Mediator of RNA polymerase II transcription subunit 24 (Med24) in Mus musculus

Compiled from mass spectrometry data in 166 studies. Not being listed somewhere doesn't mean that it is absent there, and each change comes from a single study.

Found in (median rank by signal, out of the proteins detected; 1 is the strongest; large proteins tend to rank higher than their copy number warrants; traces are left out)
nucleus accumbens  no. 1200 of 5400 (1 study)
embryo head  no. 1600 of 7400 (1 study)
ML-1 cells  no. 1600 of 7000 (1 study)
IMG microglial cells  no. 2200 of 7700 (2 studies, 320 to 4100)
muscle stem cells  no. 2200 of 6900 (1 study)
blood progenitor cells  no. 2400 of 8300 (1 study)
bone marrow  no. 2400 of 7600 (2 studies, 1700 to 3100)
small intestine  no. 2300 of 6900 (1 study)
B16-F10 cells  no. 2600 of 7400 (1 study)
B cells  no. 2500 of 6800 (2 studies, 1200 to 3900)
KP-1 cells  no. 2000 of 3600 (1 study)
Th2 cells  no. 2800 of 7200 (2 studies, 1500 to 4000)
neocortex  no. 2400 of 5100 (1 study)
somites  no. 2900 of 7500 (1 study)
Hepa 1-6 cells  no. 3000 of 7800 (1 study)
Th17 cells  no. 2600 of 6000 (1 study)
fibroblasts  no. 2300 of 4800 (1 study)
anterior presomitic mesoderm  no. 3000 of 7500 (1 study)
colon epithelium (Mus musculus with Citrobacter rodentium)  no. 2800 of 6300 (1 study)
T cells  no. 2800 of 6100 (3 studies, 2500 to 3700)
primary myoblasts  no. 2500 of 5000 (2 studies, 2300 to 2800)
spermatogonia  no. 3100 of 7300 (1 study)
KPK cells  no. 2200 of 3700 (1 study)
spermatocytes  no. 3100 of 7000 (1 study)
iKras PDAC cells  no. 2600 of 5100 (1 study)
MutuDC cells  no. 3000 of 6400 (1 study)
posterior presomitic mesoderm  no. 3300 of 7400 (1 study)
activated CD4+ T cells  no. 2700 of 4600 (2 studies)
activated B cells  no. 3500 of 7800 (2 studies, 3100 to 3800)
mini-oocytes  no. 3100 of 6000 (1 study)
forebrain excitatory neurons  no. 2800 of 4700 (1 study)
embryonic stem cells  no. 3400 of 6800 (9 studies, middle half 3000 to 4100)
CD4+ T cells  no. 3400 of 7100 (5 studies, 2600 to 4400)
retina  no. 3500 of 7300 (3 studies, 3400 to 5400)
MH22a cells  no. 3300 of 6300 (1 study)
RAW264.7 cells  no. 3300 of 6200 (1 study)
colon epithelial cells  no. 3200 of 5800 (4 studies, 3100 to 4500)
naive CD4+ T cells  no. 2800 of 4500 (1 study)
C2C12 cells  no. 3600 of 7200 (1 study)
embryonic fibroblasts  no. 3500 of 6800 (12 studies, middle half 2800 to 4300)
round spermatids  no. 3600 of 7000 (1 study)
spleen B cells  no. 3300 of 5900 (2 studies, 3000 to 3600)
lung adenocarcinoma cells  no. 3200 of 5500 (1 study)
retinal progenitor cells  no. 3000 of 4700 (1 study)
Ba/F3 cells  no. 3100 of 4900 (1 study)
cytotoxic T cells  no. 3600 of 6700 (4 studies, 2800 to 3800)
gastruloids  no. 3300 of 5500 (1 study)
embryonic cerebral cortex  no. 3500 of 6200 (2 studies, 3200 to 3800)
testis  no. 4400 of 9600 (2 studies, 2600 to 6200)
lymph node T cells  no. 3800 of 7000 (1 study)
hepatoma cells  no. 4200 of 8600 (1 study)
bone marrow-derived macrophages  no. 3800 of 7000 (2 studies, 3400 to 4100)
CD8+ T cells  no. 3700 of 6800 (9 studies, middle half 3500 to 3800)
MEF cells  no. 3200 of 5100 (1 study)
primary neurons  no. 4300 of 9200 (1 study)
LLC cells  no. 3400 of 5500 (1 study)
microglia  no. 3900 of 7400 (3 studies, 3500 to 4300)
cortex  no. 3700 of 6700 (1 study)
pancreas  no. 4100 of 7900 (1 study)
NIH-3T3 cells  no. 3800 of 6800 (3 studies, 3700 to 4200)
blood myeloid cells  no. 3600 of 6000 (1 study)
kidney glomerulus  no. 4400 of 8800 (1 study)
embryo  no. 3500 of 5700 (1 study)
activated splenocytes  no. 3300 of 5000 (1 study)
cortical neurons (Mus musculus with West Nile virus)  no. 3300 of 4800 (1 study)
liver  no. 3900 of 7100 (8 studies, middle half 3400 to 5000)
immortalized bone marrow-derived macrophages  no. 3500 of 5400 (2 studies, 2900 to 4000)
LM3 cells  no. 3600 of 5800 (1 study)
γδT17 cells  no. 3700 of 6100 (1 study)
BMA3.1A7 cells  no. 3500 of 5500 (1 study)
spinal cord macrophages  no. 4300 of 8400 (1 study)
hippocampus  no. 4000 of 6800 (1 study)
cortical neurons  no. 3600 of 5500 (3 studies, 2700 to 4500)
mIMCD3 cells  no. 3600 of 5400 (1 study)
head  no. 3700 of 5800 (1 study)
MIN6 cells  no. 4500 of 8300 (1 study)
hematopoietic progenitor cells  no. 4000 of 6600 (1 study)
AML cells  no. 3700 of 5600 (1 study)
cerebral cortex  no. 4600 of 8600 (1 study)
kidney  no. 4300 of 7400 (5 studies, 2300 to 6500)
pluripotent stem cells  no. 4200 of 7000 (1 study)
lung fibroblasts  no. 4200 of 7100 (1 study)
N9 microglia  no. 4000 of 6300 (1 study)
podocytes  no. 4400 of 7400 (1 study)
thymus  no. 4500 of 7900 (2 studies, 4400 to 4600)
striatum  no. 4800 of 8800 (1 study)
BV-2 cells  no. 4400 of 7100 (2 studies, 3500 to 5200)
NSC-34 cells  no. 4100 of 6300 (1 study)
J774A.1 cells  no. 4000 of 5900 (1 study)
ovary  no. 4800 of 7900 (1 study)
large intestine  no. 4700 of 7300 (1 study)
spleen  no. 5000 of 8100 (5 studies, 2800 to 5200)
spinal cord stem cell cultures  no. 5000 of 7700 (1 study)
lung  no. 5200 of 8300 (2 studies, 4700 to 5800)
glomeruli  no. 5700 of 9700 (1 study)
spinal cord  no. 4800 of 6900 (1 study)
forebrain  no. 5000 of 7600 (1 study)
intestinal epithelial cells  no. 5000 of 7300 (1 study)
stomach  no. 5000 of 7100 (1 study)
visceral adipose tissue  no. 5700 of 8700 (1 study)
subcutaneous adipose tissue  no. 5800 of 8700 (1 study)
brain  no. 6400 of 9700 (2 studies, 6200 to 6500)

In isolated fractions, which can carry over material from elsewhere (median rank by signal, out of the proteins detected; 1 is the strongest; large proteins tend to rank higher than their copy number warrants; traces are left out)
embryonic stem cells, chromatin  no. 700 of 7900 (1 study)
C2C12 cells, nucleus  no. 830 of 5800 (1 study)
forebrain excitatory neurons, nucleus  no. 590 of 2100 (1 study)
brain, pericentric heterochromatin  no. 790 of 2800 (1 study)
brain microvessels, microvascular fragments  no. 2400 of 9100 (1 study)

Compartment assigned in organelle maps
nucleus, including nuclear pore complex  cortical neurons

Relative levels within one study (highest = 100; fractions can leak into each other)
microglia 100, BV-2 cells 27, cultured microglia 11
kidney 100, liver 80, spleen 57, bone marrow 56, down to brain 20
fractions of neural stem cells: nucleus 100, whole 39, cytosol 24

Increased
wild-type C. rodentium-attached cells (6 dpi) vs uninfected, in EpCAM+ colonic epithelial cells sorted from distal colon of C57BL/6 mice: 1.5-fold (n=3)
CRM12 C. rodentium-attached cells (6 dpi) vs uninfected, in EpCAM+ colonic epithelial cells sorted from distal colon of C57BL/6 mice: 1.4-fold (n=3)
48 h of epiblast-like cell induction vs untreated, in mouse embryonic stem cells (E14TG2a) differentiated towards epiblast-like cells: 1.7-fold (n=4)
72 h of epiblast-like cell induction vs untreated, in mouse embryonic stem cells (E14TG2a) differentiated towards epiblast-like cells: 1.8-fold (n=4)
72 h vs 0 h, in mouse embryonic stem cell-derived gastruloids: 1.6-fold (n=3)
96 h vs 0 h, in mouse embryonic stem cell-derived gastruloids: 1.5-fold (n=3)
120 h vs 0 h, in mouse embryonic stem cell-derived gastruloids: 2-fold (n=3)
Pam3CSK4 (100 ng/mL, 6 h) vs untreated, in immortalized bone-marrow-derived macrophages from mice: 3.2-fold (n=3)
extracellular Kdo2-lipid A (1 ng/mL, 24 h) vs untreated, in immortalized bone-marrow-derived macrophages from mice: 1.9-fold (n=3)
transfected Kdo2-lipid A (1 ng/mL, 24 h) vs untreated, in immortalized bone-marrow-derived macrophages from mice: 2.1-fold (n=3)
Pam3CSK4 priming then transfected Kdo2-lipid A vs untreated, in immortalized bone-marrow-derived macrophages from mice: 2.8-fold (n=3)
Pam3CSK4 priming then transfected lipid IVa vs untreated, in immortalized bone-marrow-derived macrophages from mice: 2.6-fold (n=3)
4F mini-oocytes (day 21) vs in vivo fully grown oocytes, in oocyte-like cells (mini-oocytes) induced in culture from mouse embryonic stem cells vs fully grown oocytes collected from ovaries of mice: 6.3-fold (n=3)
8F mini-oocytes (day 21) vs in vivo fully grown oocytes, in oocyte-like cells (mini-oocytes) induced in culture from mouse embryonic stem cells vs fully grown oocytes collected from ovaries of mice: 5.4-fold (n=3)

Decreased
anti-CD40 (40 h) vs naive, in B cells purified from lymph nodes of adult C57BL/6 mice: 1.6-fold (n=3)
FOXO inhibitor vs none, both under mTOR inhibitor for 2 days, in single pre-implantation mouse embryos: 2.4-fold (n=5)
Compound 27 Elovl1 inhibitor (5 days) vs vehicle, in cytoplasmic fraction of bone marrow cells from INR leukemic mice co-cultured with bone marrow endothelial cells: 1.8-fold (n=3)
day 4 neutrophils vs day 0 progenitors, control cells, in neutrophils differentiated from mouse Hoxb8 cells for 4 days vs mouse Hoxb8 cell-derived progenitors, before differentiation: 1.7-fold (n=3)
4 weeks vs 1 week of age, in kidney of C57BL/6J mice: 1.8-fold (n=10)
Slc33a1 knockout with empty vector vs Slc33a1 cDNA add-back, in Slc33a1 knockout KPK mouse lung cancer cells: 1.4-fold (n=3)
IL-4 vs untreated, in cultured primary mouse mast cells: 1.7-fold (n=4)
IgE and IL-4 vs untreated, in cultured primary mouse mast cells: 2-fold (n=4)
IL-4 and IL-33 vs untreated, in cultured primary mouse mast cells: 1.5-fold (n=4)
APP NL-G-F knock-in vs wild type, 12 months old, in CD11b-positive microglia isolated from cerebrum of mice: 1.8-fold (n=3)
ERK inhibitor (24 h) vs DMSO, in primary myoblasts isolated from mouse gastrocnemius muscle and expanded in culture: 2.4-fold (n=3)

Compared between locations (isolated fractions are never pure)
nucleus vs whole cell input, in mouse neural stem cells: 2.5-fold higher (n=4)
nucleus vs cytosol, in mouse neural stem cells: 3.9-fold higher (n=4)

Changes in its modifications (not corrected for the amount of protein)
S860 phosphorylation (Q99K74): insulin stimulation vs no insulin, both untreated, in 3T3-L1 adipocytes differentiated in culture from fibroblasts: 5.9-fold higher (n=4)
S860 phosphorylation (Q99K74): insulin (100 nM, 10 min) vs no insulin, in control cells, in mouse 3T3-L1 adipocytes differentiated in culture: 2.1-fold higher (n=6)
S860 phosphorylation (Q99K74): quizartinib (1.5 h) vs untreated, in mouse Ba/F3 cells expressing FLT3-ITD with the insertion in the juxtamembrane domain: 5-fold lower (n=4)
S860 phosphorylation (Q99K74): quizartinib (24 h) vs untreated, in mouse Ba/F3 cells expressing FLT3-ITD with the insertion in the juxtamembrane domain: 2.1-fold lower (n=4)
S860 phosphorylation (Q99K74): HBSS starvation (1 h) vs fed DMEM, in ULK1-re-expressing cells, in ULK1/ULK2 double knockout mouse embryonic fibroblasts: 1.6-fold lower (n=5)
S860 phosphorylation (Q99K74): etoposide (0.5 µM, 4 h) vs untreated, in mouse embryonic stem cells grown in SILAC medium: 2-fold higher (n=2)
S870 phosphorylation (Q99K74): p38a deletion (4-hydroxytamoxifen) vs ethanol vehicle, in mouse mammary tumour cells with a conditional p38a (Mapk14) allele, SILAC-labelled cultures, phosphopeptide-enriched: 2.1-fold higher (n=7)
S871 phosphorylation (Q99K74): 4OHT induction of cRAF-ErT2 (2 h) vs non-induced, both with DMSO, in Erk1-knockout, Erk2-null mouse embryonic stem cells expressing analogue-sensitive Erk2 Q103A and inducible cRAF-ErT2: 1.6-fold higher (n=3)
S871 phosphorylation (Q99K74): 1-NM-PP1 vs DMSO pretreatment, both with 4OHT induction, in Erk1-knockout, Erk2-null mouse embryonic stem cells expressing analogue-sensitive Erk2 Q103A and inducible cRAF-ErT2: 1.6-fold lower (n=3)
S871 phosphorylation (Q99K74): pilocarpine-induced status epilepticus vs mock treatment, both 4 h after, diazepam given to both, in hippocampus of adult male C57BL/6N mice: 1.5-fold higher (n=4)
S871 phosphorylation (Q99K74): 32 °C vs 37 °C, both in 350 mOsm/l medium, in quiescent primary lung fibroblasts from mice, grown to confluence in culture: 1.3-fold higher (n=2)
S871 phosphorylation (Q99K74): p38a deletion (4-hydroxytamoxifen) vs ethanol vehicle, in mouse mammary tumour cells with a conditional p38a (Mapk14) allele, SILAC-labelled cultures, phosphopeptide-enriched: 1.6-fold higher (n=7)